Title: Metabolite levels in Synechococcus elongatus PCC 11801 engineered with OgdA, SsaD and PEPC compared with wild type

This cyanobacterial strain was engineered for succinate production. It expresses 2-oxoglutarate decarboxylase (OgdA) and succinate-semialdehyde dehydrogenase (SsaD), which close the gap in the Synechococcus elongatus TCA cycle between 2-oxoglutarate and succinate, and it carries a deletion of the native gene DOP62_03525. It additionally overexpresses phosphoenolpyruvate carboxylase (PEPC), which adds bicarbonate to phosphoenolpyruvate to form oxaloacetate and so feeds carbon into the TCA cycle. Cells were grown at 38 °C under 1% CO2 and compared with wild type using a targeted LC-MS panel quantified against a 13C-labelled wild-type extract.

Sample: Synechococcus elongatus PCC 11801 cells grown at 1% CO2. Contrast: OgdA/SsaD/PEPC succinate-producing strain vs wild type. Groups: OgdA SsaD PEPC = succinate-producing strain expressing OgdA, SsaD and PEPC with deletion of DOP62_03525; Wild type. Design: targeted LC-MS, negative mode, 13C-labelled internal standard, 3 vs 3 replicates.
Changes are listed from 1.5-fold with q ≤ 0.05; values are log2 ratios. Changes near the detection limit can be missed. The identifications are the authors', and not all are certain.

Of 50 compounds tested, 8 were higher and 2 lower in “OgdA SsaD PEPC” than in “Wild type”.

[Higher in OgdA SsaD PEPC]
Glutathione disulfide: +1.2, 3/3 agree, q=0.0001; NADP+: +1.0, 3/3 agree, q=0.0003; dTDP-rhamnose: +1.0, 3/3 agree, q=0.001; ADP-glucose: +0.9, 3/3 agree, q=0.001; ADP-ribose 1'',2''-cyclic phosphate: +0.8, 3/3 agree, q=0.0007; GDP-mannose: +0.8, 3/3 agree, q=0.0007; UDP-glucose: +0.7, 3/3 agree, q=0.002; Acetyl-CoA: +0.6, 3/3 agree, q=0.02.

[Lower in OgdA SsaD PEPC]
NAD+: -1.8, 3/3 agree, q=0.002; Sucrose 6-phosphate: -0.7, 3/3 agree, q=0.008.

The largest change is a drop in NAD+ of about 3.5-fold. NADP+ and glutathione disulfide were higher, suggesting altered redox balance. Several nucleotide sugars (dTDP-rhamnose, ADP-glucose, GDP-mannose, UDP-glucose) and acetyl-CoA were also higher, while sucrose 6-phosphate was lower.